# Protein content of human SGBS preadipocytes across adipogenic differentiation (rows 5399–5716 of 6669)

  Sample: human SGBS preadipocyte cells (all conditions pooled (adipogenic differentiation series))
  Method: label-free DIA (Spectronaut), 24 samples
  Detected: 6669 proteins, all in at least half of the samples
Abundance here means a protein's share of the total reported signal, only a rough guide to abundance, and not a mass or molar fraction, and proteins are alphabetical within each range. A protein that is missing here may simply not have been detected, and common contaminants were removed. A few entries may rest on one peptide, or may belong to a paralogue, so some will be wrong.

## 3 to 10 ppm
  ABCD4 Lysosomal cobalamin transporter ABCD4
  ABHD6 Monoacylglycerol lipase ABHD6
  ADAMTS2 A disintegrin and metalloproteinase with thrombospondin motifs 2
  ADAMTS4 A disintegrin and metalloproteinase with thrombospondin motifs 4
  ADIPOR2 Adiponectin receptor protein 2
  AFF4 AF4/FMR2 family member 4
  AGO3 Protein argonaute-3
  AGPAT5 1-acyl-sn-glycerol-3-phosphate acyltransferase epsilon
  AHCTF1 Protein ELYS
  ALDH1A1 Aldehyde dehydrogenase 1A1
  ALG10/ALG10B Dol-P-Glc:Glc(2)Man(9)GlcNAc(2)-PP-Dol alpha-1,2-glucosyltransferase
  ANKHD1 Ankyrin repeat and KH domain-containing protein 1
  ANKZF1 tRNA endonuclease ANKZF1
  ANTXR1 Anthrax toxin receptor 1
  AP1S1 AP-1 complex subunit sigma-1A
  AP4B1 AP-4 complex subunit beta-1
  APH1A Gamma-secretase subunit APH-1A
  APH1B Gamma-secretase subunit APH-1B
  APTX Aprataxin
  ASAP2 Arf-GAP with SH3 domain, ANK repeat and PH domain-containing protein 2
  ATAT1 Alpha-tubulin N-acetyltransferase 1
  ATF2 Cyclic AMP-dependent transcription factor ATF-2
  ATM Serine-protein kinase ATM
  ATRAID All-trans retinoic acid-induced differentiation factor
  ATRN Attractin
  ATRX Transcriptional regulator ATRX
  AZI2 5-azacytidine-induced protein 2
  B3GLCT Beta-1,3-glucosyltransferase
  B4GAT1 Beta-1,4-glucuronyltransferase 1
  BACE1 Beta-secretase 1
  BAG4 BAG family molecular chaperone regulator 4
  BBS7 BBSome complex member BBS7
  BCL9L B-cell CLL/lymphoma 9-like protein
  BLTP3A Bridge-like lipid transfer protein family member 3A
  BMPR2 Bone morphogenetic protein receptor type-2
  BOLA3 BolA-like protein 3
  BRAP BRCA1-associated protein
  BRD4 Bromodomain-containing protein 4
  BUD13 BUD13 homolog
  C1orf21 Uncharacterized protein C1orf21
  C1QTNF3 Complement C1q tumor necrosis factor-related protein 3
  C1QTNF5 Complement C1q tumor necrosis factor-related protein 5
  C2orf49 Ashwin
  CA12 Carbonic anhydrase 12
  CAB39L Calcium-binding protein 39-like
  CAPN7 Calpain-7
  CCDC9 Coiled-coil domain-containing protein 9
  CCND3 G1/S-specific cyclin-D3
  CCNT1 Cyclin-T1
  CD58 Lymphocyte function-associated antigen 3
  CDC40 Pre-mRNA-processing factor 17
  CDH6 Cadherin-6
  CDK5RAP1 Mitochondrial tRNA methylthiotransferase CDK5RAP1
  CDR2L Cerebellar degeneration-related protein 2-like
  CEMIP Cell migration-inducing and hyaluronan-binding protein
  CEP44 Centrosomal protein of 44 kDa
  CFAP298 Cilia- and flagella-associated protein 298
  CGGBP1 CGG triplet repeat-binding protein 1
  CHCHD2 Coiled-coil-helix-coiled-coil-helix domain-containing protein 2
  CHD8 Chromodomain-helicase-DNA-binding protein 8
  CHST14 Carbohydrate sulfotransferase 14
  CHUK Inhibitor of nuclear factor kappa-B kinase subunit alpha
  CNOT11 CCR4-NOT transcription complex subunit 11
  CNOT4 CCR4-NOT transcription complex subunit 4
  COIL Coilin
  COQ3 Ubiquinone biosynthesis O-methyltransferase, mitochondrial
  COX19 Cytochrome c oxidase assembly protein COX19
  CPNE2 Copine-2
  CRIM1 Cysteine-rich motor neuron 1 protein
  CRISPLD2 Cysteine-rich secretory protein LCCL domain-containing 2
  CTU1 Cytoplasmic tRNA 2-thiolation protein 1
  CTU2 Cytoplasmic tRNA 2-thiolation protein 2
  CWC15 Spliceosome-associated protein CWC15 homolog
  CWC27 Spliceosome-associated protein CWC27 homolog
  DCBLD1 Discoidin, CUB and LCCL domain-containing protein 1
  DCK Deoxycytidine kinase
  DDX19B ATP-dependent RNA helicase DDX19B
  DEPTOR DEP domain-containing mTOR-interacting protein
  DES Desmin
  DGAT1 Diacylglycerol O-acyltransferase 1
  DIP2B Disco-interacting protein 2 homolog B
  DIPK2A Divergent protein kinase domain 2A
  DNAJC1 DnaJ homolog subfamily C member 1
  DNAJC25 DnaJ homolog subfamily C member 25
  DOCK1 Dedicator of cytokinesis protein 1
  DPF2 Zinc finger protein ubi-d4
  DPP8 Dipeptidyl peptidase 8
  DR1 Protein Dr1
  DUSP6 Dual specificity protein phosphatase 6
  DVL3 Segment polarity protein dishevelled homolog DVL-3
  ELP4 Elongator complex protein 4
  EPHA4 Ephrin type-A receptor 4
  ERI1 3'-5' exoribonuclease 1
  ESPNL Espin-like protein
  EVI5L EVI5-like protein
  EXOSC3 Exosome complex component RRP40
  EXTL2 Exostosin-like 2
  F3 Tissue factor
  FAM210B Protein FAM210B, mitochondrial
  FASTKD5 FAST kinase domain-containing protein 5, mitochondrial
  FBXL18 F-box/LRR-repeat protein 18
  FBXO30 F-box only protein 30
  FBXO38 F-box only protein 38
  FCF1 rRNA-processing protein FCF1 homolog
  FERMT3 Fermitin family homolog 3
  FERRY3 Ferry endosomal RAB5 effector complex subunit 3
  FGFR1OP2 FGFR1 oncogene partner 2
  FIBP Acidic fibroblast growth factor intracellular-binding protein
  FLVCR2 Choline/ethanolamine transporter FLVCR2
  FURIN Furin
  GALNT10 Polypeptide N-acetylgalactosaminyltransferase 10
  GALNT5 Polypeptide N-acetylgalactosaminyltransferase 5
  GFER FAD-linked sulfhydryl oxidase ALR
  GGA3 ADP-ribosylation factor-binding protein GGA3
  GLE1 mRNA export factor GLE1
  GLIPR1 Glioma pathogenesis-related protein 1
  GMEB1 Glucocorticoid modulatory element-binding protein 1
  GPN3 GPN-loop GTPase 3
  GPRC5A Retinoic acid-induced protein 3
  GRAMD4 GRAM domain-containing protein 4
  GRK2 Beta-adrenergic receptor kinase 1
  GTF2E2 Transcription initiation factor IIE subunit beta
  GTF2H2C General transcription factor IIH subunit 2-like protein
  GTF3C3 General transcription factor 3C polypeptide 3
  GTPBP3 5-taurinomethyluridine-[tRNA] synthase subunit GTPB3, mitochondrial
  GXYLT1 Glucoside xylosyltransferase 1
  HAPLN1 Hyaluronan and proteoglycan link protein 1
  HFE Hereditary hemochromatosis protein
  HOXC8 Homeobox protein Hox-C8
  HPGD 15-hydroxyprostaglandin dehydrogenase [NAD(+)]
  HPS5 BLOC-2 complex member HPS5
  HTATSF1 17S U2 SnRNP complex component HTATSF1
  IFIT1 Antiviral innate immune response effector IFIT1
  IFIT3 Interferon-induced protein with tetratricopeptide repeats 3
  INPP4A Inositol polyphosphate-4-phosphatase type I A
  INTS10 Integrator complex subunit 10
  INTS11 Integrator complex subunit 11
  INTS7 Integrator complex subunit 7
  INTS8 Integrator complex subunit 8
  IPO13 Importin-13
  IPO8 Importin-8
  ISCA1 Iron-sulfur cluster assembly 1 homolog, mitochondrial
  ITPRIP Inositol 1,4,5-trisphosphate receptor-interacting protein
  IVNS1ABP Influenza virus NS1A-binding protein
  JUP Junction plakoglobin
  KANK1 KN motif and ankyrin repeat domain-containing protein 1
  KHDRBS3 KH domain-containing, RNA-binding, signal transduction-associated protein 3
  KHNYN Protein KHNYN
  KIAA0408 Uncharacterized protein KIAA0408
  KIF3A Kinesin-like protein KIF3A
  KLHL17 Kelch-like protein 17
  KLHL25 Kelch-like protein 25
  LIAS Lipoyl synthase, mitochondrial
  LIMCH1 LIM and calponin homology domains-containing protein 1
  LONP2 Lon protease homolog 2, peroxisomal
  LRIG1 Leucine-rich repeats and immunoglobulin-like domains protein 1
  LRRC15 Leucine-rich repeat-containing protein 15
  LTBP3 Latent-transforming growth factor beta-binding protein 3
  LTBR Tumor necrosis factor receptor superfamily member 3
  MANBAL Protein MANBAL
  MAP3K3 Mitogen-activated protein kinase kinase kinase 3
  MBP Isoform of P02686, Myelin basic protein
  MCUR1 Mitochondrial calcium uniporter regulator 1
  MED20 Mediator of RNA polymerase II transcription subunit 20
  MED4 Mediator of RNA polymerase II transcription subunit 4
  MEIS1 Homeobox protein Meis1
  METTL17 Ribosome assembly protein METTL17, mitochondrial
  MFSD9 Major facilitator superfamily domain-containing protein 9
  MGP Matrix Gla protein
  MGRN1 E3 ubiquitin-protein ligase MGRN1
  MICAL2 [F-actin]-monooxygenase MICAL2
  MICOS13 MICOS complex subunit MIC13
  MLXIPL Carbohydrate-responsive element-binding protein
  MNAT1 CDK-activating kinase assembly factor MAT1
  MTRF1 Peptide chain release factor 1, mitochondrial
  N4BP1 NEDD4-binding protein 1
  NANP N-acylneuraminate-9-phosphatase
  NELFA Negative elongation factor A
  NFIL3 Nuclear factor interleukin-3-regulated protein
  NFXL1 NF-X1-type zinc finger protein NFXL1
  NGRN Neugrin
  NME2P1 Putative nucleoside diphosphate kinase
  NMRAL1 NmrA-like family domain-containing protein 1
  NR2C2AP Nuclear receptor 2C2-associated protein
  NTAN1 Protein N-terminal asparagine amidohydrolase
  NUP43 Nucleoporin Nup43
  NVL Nuclear valosin-containing protein-like
  OBSL1 Obscurin-like protein 1
  OSBPL10 Oxysterol-binding protein-related protein 10
  OSBPL3 Oxysterol-binding protein-related protein 3
  PAFAH2 Platelet-activating factor acetylhydrolase 2, cytoplasmic
  PAPOLA Poly(A) polymerase alpha
  PAXBP1 PAX3- and PAX7-binding protein 1
  PBRM1 Protein polybromo-1
  PCF11 Pre-mRNA cleavage complex 2 protein Pcf11
  PFN3 Profilin-3
  PGK2 Phosphoglycerate kinase 2
  PGS1 CDP-diacylglycerol--glycerol-3-phosphate 3-phosphatidyltransferase, mitochondrial
  PHAX Phosphorylated adapter RNA export protein
  PHRF1 PHD and RING finger domain-containing protein 1
  PLXNA2 Plexin-A2
  PLXNA3 Plexin-A3
  PNMA2 Paraneoplastic antigen Ma2
  PNO1 RNA-binding protein PNO1
  POM121C Nuclear envelope pore membrane protein POM 121C
  PREX1 Phosphatidylinositol 3,4,5-trisphosphate-dependent Rac exchanger 1 protein
  PRICKLE2 Prickle-like protein 2
  PRMT6 Protein arginine N-methyltransferase 6
  PTGES Prostaglandin E synthase
  PTPN14 Tyrosine-protein phosphatase non-receptor type 14
  PTPN2 Tyrosine-protein phosphatase non-receptor type 2
  PUDP Pseudouridine-5'-phosphatase
  RAB11FIP2 Rab11 family-interacting protein 2
  RABGGTB Geranylgeranyl transferase type-2 subunit beta
  RAVER2 Ribonucleoprotein PTB-binding 2
  RCAN1 Calcipressin-1
  RCCD1 RCC1 domain-containing protein 1
  RGCC Regulator of cell cycle RGCC
  RHBDF1 Inactive rhomboid protein 1
  RHOQ Rho-related GTP-binding protein RhoQ
  RNF146 E3 ubiquitin-protein ligase RNF146
  RNF167 E3 ubiquitin-protein ligase RNF167
  ROR1 Inactive tyrosine-protein kinase transmembrane receptor ROR1
  RP9 Retinitis pigmentosa 9 protein
  RPRD2 Regulation of nuclear pre-mRNA domain-containing protein 2
  RPS6KA4 Ribosomal protein S6 kinase alpha-4
  RPS6KB2 Ribosomal protein S6 kinase beta-2
  RRM2 Ribonucleoside-diphosphate reductase subunit M2
  RRP7A Ribosomal RNA-processing protein 7 homolog A
  RTF2 Replication termination factor 2
  SCAF1 Splicing factor, arginine/serine-rich 19
  SDAD1 Protein SDA1 homolog
  SELENOK Selenoprotein K
  SERPINB7 Serpin B7
  SESN1 Sestrin-1
  SETDB1 Histone-lysine N-methyltransferase SETDB1
  SETMAR Histone-lysine N-methyltransferase SETMAR
  SHTN1 Shootin-1
  SIPA1L1 Signal-induced proliferation-associated 1-like protein 1
  SIRT1 NAD-dependent protein deacetylase sirtuin-1
  SLC19A3 Thiamine transporter 2
  SLC1A4 Neutral amino acid transporter A
  SLC22A23 Solute carrier family 22 member 23
  SLC22A3 Solute carrier family 22 member 3
  SLC25A15 Mitochondrial ornithine transporter 1
  SLC35A1 CMP-sialic acid transporter
  SLC38A2 Sodium-coupled neutral amino acid symporter 2
  SLC39A6 Zinc transporter ZIP6
  SLC4A5 Electrogenic sodium bicarbonate cotransporter 4
  SLC66A2 Solute carrier family 66 member 2
  SLC7A1 High affinity cationic amino acid transporter 1
  SMARCD2 SWI/SNF-related matrix-associated actin-dependent regulator of chromatin subfamily D member 2
  SMG6 Telomerase-binding protein EST1A
  SMG8 Nonsense-mediated mRNA decay factor SMG8
  SMIM12 Small integral membrane protein 12
  SNX33 Sorting nexin-33
  SORBS1 Sorbin and SH3 domain-containing protein 1
  SPECC1 Cytospin-B
  SPPL2B Signal peptide peptidase-like 2B
  SPRYD3 SPRY domain-containing protein 3
  SRBD1 S1 RNA-binding domain-containing protein 1
  SSH1 Protein phosphatase Slingshot homolog 1
  STARD13 StAR-related lipid transfer protein 13
  STOML1 Stomatin-like protein 1
  STX17 Syntaxin-17
  SURF6 Surfeit locus protein 6
  SYDE1 Rho GTPase-activating protein SYDE1
  SYNE2 Nesprin-2
  SYNPO Synaptopodin
  TANC1 Protein TANC1
  TASOR Protein TASOR
  TBC1D16 TBC1 domain family member 16
  TBC1D22A TBC1 domain family member 22A
  TDRKH Tudor and KH domain-containing protein
  TFE3 Transcription factor E3
  THEM4 Acyl-coenzyme A thioesterase THEM4
  THG1L Probable tRNA(His) guanylyltransferase
  TIMM17A Mitochondrial import inner membrane translocase subunit Tim17-A
  TLCD1 TLC domain-containing protein 1
  TLR3 Toll-like receptor 3
  TM2D1 TM2 domain-containing protein 1
  TM2D3 TM2 domain-containing protein 3
  TMEM259 Membralin
  TMEM70 Transmembrane protein 70, mitochondrial
  TMOD2 Tropomodulin-2
  TNFRSF11B Tumor necrosis factor receptor superfamily member 11B
  TNXB Tenascin-X
  TPCN1 Two pore channel protein 1
  TPST1 Protein-tyrosine sulfotransferase 1
  TRAF3IP2 E3 ubiquitin ligase TRAF3IP2
  TRAPPC8 Trafficking protein particle complex subunit 8
  TRIM65 E3 ubiquitin-protein ligase TRIM65
  TRMT6 tRNA (adenine(58)-N(1))-methyltransferase non-catalytic subunit TRM6
  TRMU Mitochondrial tRNA-specific 2-thiouridylase 1
  TRPT1 tRNA 2'-phosphotransferase 1
  TSEN34 tRNA-splicing endonuclease subunit Sen34
  TSKU Tsukushi
  TYSND1 Peroxisomal leader peptide-processing protease
  UBE2F NEDD8-conjugating enzyme UBE2F
  UQCC2 Ubiquinol-cytochrome c reductase complex assembly factor 2
  URB1 Nucleolar pre-ribosomal-associated protein 1
  URGCP Up-regulator of cell proliferation
  USP16 Ubiquitin carboxyl-terminal hydrolase 16
  UTP25 U3 small nucleolar RNA-associated protein 25 homolog
  VAMP3 Vesicle-associated membrane protein 3
  VARS2 Isoform of Q5ST30, Valyl-tRNA synthetase
  VPS8 Vacuolar protein sorting-associated protein 8 homolog
  VWF von Willebrand factor
  WDR12 Ribosome biogenesis protein WDR12
  WDR24 GATOR2 complex protein WDR24
  WIZ Protein Wiz
  WNT5B Protein Wnt-5b
  WWOX WW domain-containing oxidoreductase
  XAB2 Pre-mRNA-splicing factor SYF1
  ZBTB16 Zinc finger and BTB domain-containing protein 16
  ZCCHC17 Zinc finger CCHC domain-containing protein 17
  ZEB2 Zinc finger E-box-binding homeobox 2
  ZNF830 Zinc finger protein 830